# Proteome of the healthy mouse pancreas after sham injections of saline and vehicle (1 to 232 of 7919)

Whole pancreata were taken from mice that received saline and drug vehicle only, as controls for a cerulein-induced acute pancreatitis model. The pancreas is mostly acinar cells, which make and store digestive enzymes in zymogen granules, with smaller numbers of ductal, islet, stromal and blood cells.

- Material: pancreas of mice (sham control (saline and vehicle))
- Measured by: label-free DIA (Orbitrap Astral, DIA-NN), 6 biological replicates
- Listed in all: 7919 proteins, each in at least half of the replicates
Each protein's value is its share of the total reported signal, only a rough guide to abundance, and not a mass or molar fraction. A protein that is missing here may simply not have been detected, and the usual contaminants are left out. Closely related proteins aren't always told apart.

rank	symbol	description	amount (%)
1	Amy2a5	Pancreatic alpha-amylase 2a5	7.9
2	Eef1a1	Elongation factor 1-alpha 1	1.9
3	Ctrb1	Chymotrypsinogen B	1.7
4	Hbb-bs	Beta-globin	1.6
5	Pnlip	Pancreatic triacylglycerol lipase	1.6
6	Prss2	Anionic trypsin-2	1.5
7	Cela2a	Chymotrypsin-like elastase family member 2A	1.4
8	Hba	Hemoglobin subunit alpha	1.4
9	Try4	Trypsin-4	1.4
10	Cpb1	Carboxypeptidase B	1.2
11	P4hb	Protein disulfide-isomerase	1.2
12	Gstp1	Glutathione S-transferase P 1	1.1
13	H2ax	Histone H2AX	1.1
14	Cela1	Chymotrypsin-like elastase family member 1	1.1
15	Cel	Bile salt-activated lipase	0.99
16	H4c1	Histone H4	0.94
17	Cpa1	Carboxypeptidase A1	0.87
18	Prss3b	trypsin	0.87
19	Pdia2	Protein disulfide-isomerase A2	0.87
20	H2ac4/H2ac6/H2ac7/…	Histone H2A type 1-B	0.82
21	H2bc21	Histone H2B type 2-E	0.82
22	Ctrl	Chymopasin	0.78
23	Try10	trypsin	0.78
24	Prss1l	trypsin	0.71
25	Alb	Albumin	0.68
26	Hspa5	Endoplasmic reticulum chaperone BiP	0.66
27	Rnase1	Ribonuclease pancreatic	0.59
28	Clps	Colipase	0.58
29	Ppib	Peptidyl-prolyl cis-trans isomerase B	0.57
30	Cela3b	Chymotrypsin-like elastase family member 3B	0.55
31	Zg16	Zymogen granule membrane protein 16	0.51
32	Actb	Actin, cytoplasmic 1	0.51
33	Pnliprp1	Inactive pancreatic lipase-related protein 1	0.47
34	Erp27	Endoplasmic reticulum resident protein 27	0.47
35	Rps10	Small ribosomal subunit protein eS10	0.46
36	Reg1	Lithostathine-1	0.45
37	Gstm1	Glutathione S-transferase Mu 1	0.43
38	H2bc7/H2bc9/H2bc4/…	Histone H2B type 1-F/J/L	0.42
39	Ppia	Peptidyl-prolyl cis-trans isomerase A	0.39
40	Rplp0	Large ribosomal subunit protein uL10	0.37
41	Fkbp11	Peptidyl-prolyl cis-trans isomerase FKBP11	0.36
42	H3f4	Histone H3	0.35
43	Rps13	Small ribosomal subunit protein uS15	0.35
44	Nme1	Nucleoside diphosphate kinase A	0.35
45	Eef2	Elongation factor 2	0.34
46	Rps18	Small ribosomal subunit protein uS13	0.33
47	Actbl2	Beta-actin-like protein 2	0.32
48	Cracdl	Capping protein inhibiting regulator of actin like	0.32
49	Rps16	Small ribosomal subunit protein uS9	0.32
50	Eif3l	Eukaryotic translation initiation factor 3 subunit L	0.32
51	Rpl13	Large ribosomal subunit protein eL13	0.32
52	Pdia6	Protein disulfide-isomerase A6	0.32
53	Rps20	Small ribosomal subunit protein uS10	0.31
54	Rps25	Small ribosomal subunit protein eS25	0.31
55	Rpl17	Large ribosomal subunit protein uL22	0.31
56	Rpl27a	Large ribosomal subunit protein uL15	0.3
57	Hsp90b1	Endoplasmin	0.3
58	Rpl23a	Large ribosomal subunit protein uL23	0.3
59	Rps3	Small ribosomal subunit protein uS3	0.3
60	Rps2	Small ribosomal subunit protein uS5	0.3
61	Nid1	Nidogen-1	0.3
62	Ssr1	Translocon-associated protein subunit alpha	0.29
63	Eif5a	Eukaryotic translation initiation factor 5A-1	0.28
64	Sycn	Syncollin	0.28
65	Rps7	Small ribosomal subunit protein eS7	0.28
66	Krt8	Keratin, type II cytoskeletal 8	0.28
67	Calr	Calreticulin	0.27
68	Rpl35	Large ribosomal subunit protein uL29	0.27
69	Rpsa	Small ribosomal subunit protein uS2	0.27
70	Rps4x	Small ribosomal subunit protein eS4	0.27
71	Rpl31	Large ribosomal subunit protein eL31	0.27
72	Acta1	Actin, alpha skeletal muscle	0.27
73	Serpini2	Serpin I2	0.26
74	Rps5	Small ribosomal subunit protein uS7	0.26
75	Rps15a	Small ribosomal subunit protein uS8	0.26
76	Reg2	Lithostathine-2	0.25
77	Nme2	Nucleoside diphosphate kinase B	0.25
78	Rpl12	Large ribosomal subunit protein uL11	0.25
79	Lrrc59	Leucine-rich repeat-containing protein 59	0.24
80	Cpa2	Carboxypeptidase A2	0.24
81	Krt18	Keratin, type I cytoskeletal 18	0.24
82	Slc25a5	ADP/ATP translocase 2	0.24
83	Rps19	Small ribosomal subunit protein eS19	0.23
84	Atp5f1b	ATP synthase F(1) complex catalytic subunit beta, mitochondrial	0.23
85	Ssr4	Translocon-associated protein subunit delta	0.22
86	Rpl26	Large ribosomal subunit protein uL24	0.22
87	Ywhae	14-3-3 protein epsilon	0.21
88	Rps3a	Small ribosomal subunit protein eS1	0.21
89	Rpl11	Large ribosomal subunit protein uL5	0.21
90	Rps14	Small ribosomal subunit protein uS11	0.21
91	Atp5f1a	ATP synthase F(1) complex subunit alpha, mitochondrial	0.21
92	Rack1	Small ribosomal subunit protein RACK1	0.21
93	Fau	Ubiquitin-like FUBI-ribosomal protein eS30 fusion protein	0.2
94	Rpl19	Large ribosomal subunit protein eL19	0.2
95	Hdlbp	Vigilin	0.2
96	Sec61b	Protein transport protein Sec61 subunit beta	0.2
97	Reep5	Receptor expression-enhancing protein 5	0.2
98	Rpl22	Large ribosomal subunit protein eL22	0.19
99	Rps9	Small ribosomal subunit protein uS4	0.19
100	Rps27a	Ubiquitin-ribosomal protein eS31 fusion protein	0.19
101	Rpl7	Large ribosomal subunit protein uL30	0.18
102	Rpl27	Large ribosomal subunit protein eL27	0.18
103	Rpl10a	Large ribosomal subunit protein uL1	0.18
104	Rpl4	Large ribosomal subunit protein uL4	0.18
105	Rpl21	Large ribosomal subunit protein eL21	0.17
106	Tmed10	Transmembrane emp24 domain-containing protein 10	0.17
107	Rpl9-ps6	Large ribosomal subunit protein uL6	0.17
108	Snd1	Staphylococcal nuclease domain-containing protein 1	0.17
109	Rps8	Small ribosomal subunit protein eS8	0.17
110	Rpl5	Large ribosomal subunit protein uL18	0.17
111	Rpl6	Large ribosomal subunit protein eL6	0.16
112	Eif4a1	Eukaryotic initiation factor 4A-I	0.16
113	Serpinb1a	Leukocyte elastase inhibitor A	0.16
114	Rpl24	Large ribosomal subunit protein eL24	0.16
115	Reg3b	Regenerating islet-derived protein 3-beta	0.16
116	Rpn1	Dolichyl-diphosphooligosaccharide--protein glycosyltransferase subunit 1	0.16
117	Rpl10	Large ribosomal subunit protein uL16	0.16
118	H1-2	Histone H1.2	0.16
119	Phgdh	D-3-phosphoglycerate dehydrogenase	0.16
120	Ahcy	Adenosylhomocysteinase	0.16
121	Rpl8	Large ribosomal subunit protein uL2	0.15
122	Rpl23	Large ribosomal subunit protein uL14	0.15
123	Rpl14	Large ribosomal subunit protein eL14	0.15
124	Rplp1	Large ribosomal subunit protein P1	0.15
125	Rpl28	Large ribosomal subunit protein eL28	0.15
126	Gstm5	Glutathione S-transferase Mu 5	0.14
127	Trap1	Heat shock protein 75 kDa, mitochondrial	0.14
128	Rps6	Small ribosomal subunit protein eS6	0.14
129	Stau1	Double-stranded RNA-binding protein Staufen homolog 1	0.14
130	Klk1	Kallikrein-1	0.14
131	Tuba1c	Tubulin alpha-1C chain	0.14
132	Pfn1	Profilin-1	0.14
133	Rps23	Small ribosomal subunit protein uS12	0.14
134	Tuba4a	Tubulin alpha-4A chain	0.14
135	Eef1g	Elongation factor 1-gamma	0.14
136	Rplp2	Large ribosomal subunit protein P2	0.14
137	Gstm2	Glutathione S-transferase Mu 2	0.14
138	Rpn2	Dolichyl-diphosphooligosaccharide--protein glycosyltransferase subunit 2	0.14
139	Gcat	2-amino-3-ketobutyrate coenzyme A ligase, mitochondrial	0.14
140	Shtn1	Shootin-1	0.14
141	Rpl39	Large ribosomal subunit protein eL39	0.14
142	Rps11	Small ribosomal subunit protein uS17	0.14
143	Mdh2	Malate dehydrogenase, mitochondrial	0.13
144	Rrbp1	Ribosome-binding protein 1	0.13
145	Rpl18	Large ribosomal subunit protein eL18	0.13
146	Eef1d	Elongation factor 1-delta	0.13
147	Rpl30	Large ribosomal subunit protein eL30	0.13
148	Pdia3	Protein disulfide-isomerase A3	0.13
149	Rps12	Small ribosomal subunit protein eS12	0.13
150	Hsd17b13	17-beta-hydroxysteroid dehydrogenase 13	0.13
151	Rps26	Small ribosomal subunit protein eS26	0.13
152	Prdx4	Peroxiredoxin-4	0.13
153	Ero1b	ERO1-like protein beta	0.13
154	Rpl34	Large ribosomal subunit protein eL34	0.13
155	Mdh1	Malate dehydrogenase, cytoplasmic	0.13
156	Tubb1	Tubulin beta-1 chain	0.13
157	Eef1b	Elongation factor 1-beta	0.12
158	Rps24	Small ribosomal subunit protein eS24	0.12
159	Hspa8	Heat shock cognate 71 kDa protein	0.12
160	Rpl22l1	Ribosomal protein eL22-like 1	0.12
161	Ddost	Dolichyl-diphosphooligosaccharide--protein glycosyltransferase 48 kDa subunit	0.12
162	Tubb6	Tubulin beta-6 chain	0.12
163	H1-1	Histone H1.1	0.12
164	Rps28	Small ribosomal subunit protein eS28	0.11
165	H2ac21	Histone H2A type 2-B	0.11
166	Tmem97	Sigma intracellular receptor 2	0.11
167	Cycs	Cytochrome c, somatic	0.11
168	Rpl3	Large ribosomal subunit protein uL3	0.11
169	Rpl7a	Large ribosomal subunit protein eL8	0.11
170	H1-0	Histone H1.0	0.11
171	Tmed11	Transmembrane emp24 domain-containing protein 11	0.11
172	Wars1	Tryptophan--tRNA ligase, cytoplasmic	0.11
173	Idh2	Isocitrate dehydrogenase [NADP], mitochondrial	0.1
174	Rps27l	Small ribosomal subunit protein eS27-like	0.1
175	Mtco2	Cytochrome c oxidase subunit 2	0.1
176	Rps29	Small ribosomal subunit protein uS14	0.1
177	Pdia4	Protein disulfide-isomerase A4	0.1
178	Tpt1	Translationally-controlled tumor protein	0.1
179	Asns	Asparagine synthetase [glutamine-hydrolyzing]	0.1
180	Anxa6	Annexin A6	0.1
181	Manf	Mesencephalic astrocyte-derived neurotrophic factor	0.1
182	Rpl36	Large ribosomal subunit protein eL36	0.1
183	Tubb5	Tubulin beta-5 chain	0.099
184	H1-4	Histone H1.4	0.098
185	Sec61a1	Protein transport protein Sec61 subunit alpha isoform 1	0.097
186	Pgk1	Phosphoglycerate kinase 1	0.096
187	Rpl36a	Large ribosomal subunit protein eL42	0.096
188	Rpl18a	Large ribosomal subunit protein eL20	0.095
189	Rpl32	Large ribosomal subunit protein eL32	0.095
190	Fkbp2	Peptidyl-prolyl cis-trans isomerase FKBP2	0.094
191	Nat8f1	N-acetyltransferase 8F1	0.094
192	Rab3d	Ras-related protein Rab-3D	0.091
193	Ostc	Oligosaccharyltransferase complex subunit OSTC	0.09
194	Rpl29	Large ribosomal subunit protein eL29	0.089
195	Dnajb11	DnaJ homolog subfamily B member 11	0.089
196	Sec11c	Signal peptidase complex catalytic subunit SEC11C	0.088
197	Rab10	Ras-related protein Rab-10	0.088
198	Adk	Adenosine kinase	0.088
199	Ndufa4	Cytochrome c oxidase subunit NDUFA4	0.088
200	Hyou1	Hypoxia up-regulated protein 1	0.088
201	Hnrnpa2b1	Heterogeneous nuclear ribonucleoproteins A2/B1	0.086
202	Tmed2	Transmembrane emp24 domain-containing protein 2	0.086
203	Ssr3	Translocon-associated protein subunit gamma	0.086
204	Rps21	Small ribosomal subunit protein eS21	0.086
205	Aldh7a1	Alpha-aminoadipic semialdehyde dehydrogenase	0.085
206	Tpi1	Triosephosphate isomerase	0.085
207	Pcbd1	Pterin-4-alpha-carbinolamine dehydratase	0.085
208	Canx	Calnexin	0.085
209	Sec61g	Protein transport protein Sec61 subunit gamma	0.085
210	Gapdhs	Glyceraldehyde-3-phosphate dehydrogenase, testis-specific	0.085
211	Rpl35a	Large ribosomal subunit protein eL33	0.084
212	Cfl1	Cofilin-1	0.084
213	Pnliprp2	Pancreatic lipase-related protein 2	0.084
214	Arf5	ADP-ribosylation factor 5	0.084
215	Prdx1	Peroxiredoxin-1	0.084
216	Rps17	Small ribosomal subunit protein eS17	0.083
217	Ap3b1	AP-3 complex subunit beta-1	0.083
218	Rpl15	Large ribosomal subunit protein eL15	0.082
219	Rpl38	Large ribosomal subunit protein eL38	0.082
220	Spcs1	Signal peptidase complex subunit 1	0.082
221	Etfa	Electron transfer flavoprotein subunit alpha, mitochondrial	0.082
222	Prdx6	Peroxiredoxin-6	0.082
223	Rab33b	Ras-related protein Rab-33B	0.081
224	H1-5	Histone H1.5	0.081
225	Hsp90ab1	Heat shock protein HSP 90-beta	0.08
226	Spcs3	Signal peptidase complex subunit 3	0.08
227	Pcbp1	Poly(rC)-binding protein 1	0.078
228	Gapdh	Glyceraldehyde-3-phosphate dehydrogenase	0.078
229	Hnrnpa3	Heterogeneous nuclear ribonucleoprotein A3	0.077
230	Rab14	Ras-related protein Rab-14	0.076
231	Rpl13a	Large ribosomal subunit protein uL13	0.076
232	H2az1/H2az2	Histone H2A.Z	0.076

Secreted digestive enzymes such as amylase, chymotrypsinogen, trypsins, elastases, carboxypeptidases and lipase lead the list, as expected for acinar-rich tissue. ER folding chaperones (P4hb, Pdia2, Hspa5, Erp27) rank high, in line with the heavy secretory load of acinar cells. Hemoglobin chains and albumin come from blood held in the tissue. Values are each protein's share of the total measured signal, not absolute amounts.